## ADAMTS-like protein 2 (ADAMTSL2), Homo sapiens

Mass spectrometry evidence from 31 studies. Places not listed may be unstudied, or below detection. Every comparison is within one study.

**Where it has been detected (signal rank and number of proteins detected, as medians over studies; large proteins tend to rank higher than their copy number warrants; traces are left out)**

• blood plasma  rank 380 of 770 (2 studies, 160 to 590)
• cerebrospinal fluid  rank 700 of 1200 (1 study)
• aqueous humor  rank 800 of 1500 (2 studies, 650 to 950)
• urine  rank 910 of 1700 (4 studies, 320 to 1000)
• aortic valve  rank 1700 of 3800 (1 study)
• pancreatic tumor  rank 2500 of 8200 (2 studies, 1100 to 3900)
• pancreatic islets  rank 2500 of 6900 (1 study)
• right atrium  rank 3200 of 5200 (2 studies, 2900 to 3400)
• pancreatic neuroendocrine neoplasm  rank 3600 of 7000 (1 study)
• left atrium  rank 3700 of 5300 (1 study)
• SW620 cells  rank 4500 of 7200 (1 study)
• cultured cancer cells  rank 5200 of 8300 (1 study)
• liver metastasis  rank 4900 of 7000 (1 study)

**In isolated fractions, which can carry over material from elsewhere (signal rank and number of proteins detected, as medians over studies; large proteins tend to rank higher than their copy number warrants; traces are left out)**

• HCC4018 cells, culture medium  rank 200 of 1500 (1 study)
• brain microvascular endothelial cells, extracellular vesicles  rank 270 of 1500 (1 study)
• blood plasma, depleted of abundant proteins  rank 340 of 2000 (2 studies, 140 to 540)
• blood serum, depleted of abundant proteins  rank 300 of 1100 (1 study)
• NCI-H2081 cells, culture medium  rank 400 of 1400 (1 study)
• urine, extracellular vesicles  rank 590 of 2800 (2 studies, 580 to 600)
• SW480 cells, culture medium  rank 550 of 2200 (1 study)

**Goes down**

• blood plasma fractions of elderly patients after depletion of abundant proteins | activated platelet-rich plasma vs platelet-poor plasma | 1.6-fold (n=32)
• serum from human adults depleted of abundant proteins | 4 months after COVID-19 vs acute phase | 1.6-fold (n=16)
• early-stage non-small cell lung cancer tumours | large cell carcinoma vs adenocarcinoma | 1.3-fold (n=22)
• urine of people in living kidney transplantation | recipients 4 weeks after transplantation vs donors before transplantation | 2.6-fold (n=23)
• tissue-engineered human veins | reconditioning with whole blood vs decellularized | 1.5-fold (n=15)